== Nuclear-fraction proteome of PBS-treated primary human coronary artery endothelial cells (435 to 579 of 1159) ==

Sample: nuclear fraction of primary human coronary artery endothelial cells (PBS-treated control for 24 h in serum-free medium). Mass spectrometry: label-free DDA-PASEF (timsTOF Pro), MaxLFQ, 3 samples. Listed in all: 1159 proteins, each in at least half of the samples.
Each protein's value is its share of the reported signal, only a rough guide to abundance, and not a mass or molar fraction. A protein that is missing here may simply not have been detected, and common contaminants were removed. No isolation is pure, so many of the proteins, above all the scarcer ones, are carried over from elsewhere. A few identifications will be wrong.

RPS10  370 ppm
WBP11  370 ppm
PRDX1  370 ppm
RAE1  360 ppm
GLUD1  360 ppm
IK  360 ppm
PPAN  360 ppm
ZMAT2  360 ppm
ITGA5  360 ppm
PPIA  360 ppm
SMARCA5  360 ppm
NDUFA2  360 ppm
PES1  360 ppm
IMP4  360 ppm
SRSF7  350 ppm
CORO1B  350 ppm
PWP1  350 ppm
RPS19BP1  350 ppm
DDX54  350 ppm
SRSF9  350 ppm
NUP214  350 ppm
RRP1B  350 ppm
RBM39  350 ppm
UBTF  350 ppm
ARPC3  350 ppm
KRI1  340 ppm
CAPRIN1  340 ppm
STT3B  340 ppm
TOX4  340 ppm
NDUFS8  340 ppm
PPIG  340 ppm
DDOST  340 ppm
GTF2F1  330 ppm
RPL37A  330 ppm
EPRS1  330 ppm
HADHA  330 ppm
PPIH  330 ppm
JUP  330 ppm
CCN2  330 ppm
KPNB1  330 ppm
CHAMP1  330 ppm
STAB1  330 ppm
DECR1  320 ppm
RPSA  320 ppm
TARDBP  320 ppm
CCDC137  320 ppm
BCAS2  320 ppm
PODXL  320 ppm
MYOF  320 ppm
ALDH18A1  320 ppm
CBX3  320 ppm
YTHDC1  320 ppm
LYAR  320 ppm
IMPDH2  320 ppm
ZNF512  320 ppm
CCN1  320 ppm
UTP4  320 ppm
RAI14  320 ppm
RALA  310 ppm
NDUFA8  310 ppm
SNRPA1  310 ppm
PRPF31  310 ppm
RPS24  310 ppm
SEC61B  310 ppm
CSTF2  310 ppm
ITGAV  310 ppm
MYH14  310 ppm
CHD3  310 ppm
GTF3C5  310 ppm
NUCKS1  310 ppm
RCL1  310 ppm
MTA1  310 ppm
MTCH2  310 ppm
AATF  310 ppm
PGAM5  310 ppm
PHLDB2  310 ppm
PFKP  310 ppm
NOP14  310 ppm
VCP  310 ppm
PALM2AKAP2  310 ppm
MBD2  310 ppm
ENG  310 ppm
NOL6  310 ppm
HNRNPF  310 ppm
MPRIP  300 ppm
SNRNP70  300 ppm
LSM3  300 ppm
CALM1  300 ppm
MACF1  300 ppm
BANF1  300 ppm
EHD2  300 ppm
PHF14  300 ppm
FIP1L1  300 ppm
ITPR3  300 ppm
TRA2A  300 ppm
TGM2  300 ppm
BUD31  300 ppm
NT5E  300 ppm
POLR2B  300 ppm
RPL30  290 ppm
XRN2  290 ppm
HNRNPH3  290 ppm
RPS3  290 ppm
SHANK3  290 ppm
RRBP1  290 ppm
SUN1  290 ppm
POLR2E  290 ppm
LLPH  290 ppm
CPT1A  290 ppm
GATAD2A  290 ppm
PPP1CB  290 ppm
RBM42  290 ppm
ZNF22  290 ppm
ERG  290 ppm
SFXN3  290 ppm
GLIPR2  290 ppm
MRE11  290 ppm
CHCHD3  290 ppm
CTCF  290 ppm
PRPF40A  290 ppm
H2AX  290 ppm
XRCC1  280 ppm
JCAD  280 ppm
SEPTIN9  280 ppm
ZC3H14  280 ppm
TJP2  280 ppm
FUBP3  280 ppm
RBM15  280 ppm
RPL37  280 ppm
MAD1L1  280 ppm
RPLP2  280 ppm
EIF2S3  280 ppm
YY1  280 ppm
SF1  280 ppm
CPSF7  280 ppm
HNRNPC  280 ppm
BCL7B  280 ppm
SMU1  280 ppm
ARPC5  280 ppm
SYNE3  280 ppm
POLR2K  280 ppm
TP53BP1  280 ppm
WDR43  280 ppm
PRP4K  270 ppm
ECI2  270 ppm